TG 59:4

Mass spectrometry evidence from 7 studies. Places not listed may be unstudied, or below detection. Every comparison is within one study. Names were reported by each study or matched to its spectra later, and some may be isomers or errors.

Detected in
  blood plasma (Homo sapiens); 1 study
  Hep3B cells (Homo sapiens); 1 study
  sciatic nerve (Mus musculus); 1 study
  epididymal adipose tissue (Mus musculus); 1 study
  inguinal adipose tissue (Mus musculus); 1 study
  perigonadal adipose tissue (Mus musculus); 1 study
  liver (Mus musculus); 1 study
  blood plasma (Rattus norvegicus); 1 study
  supraspinatus muscle (Rattus norvegicus); 1 study

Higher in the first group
  plasma of obese postmenopausal breast cancer survivors on the Ornish diet weight-loss program | 1 month vs baseline on the Ornish diet | 1.6× (n=10)
  plasma of obese postmenopausal breast cancer survivors on the South Beach diet weight-loss program | 1 month vs baseline on the South Beach diet | 1.9× (n=10)
  human Hep3B cells expressing wild-type PNPLA3 | oleic acid (24 h) vs basal medium, in wild-type PNPLA3 cells | 2× (n=12)
  left supraspinatus muscle of rats | 60 days after rotator cuff tear vs before tear | 3.6× (n=5)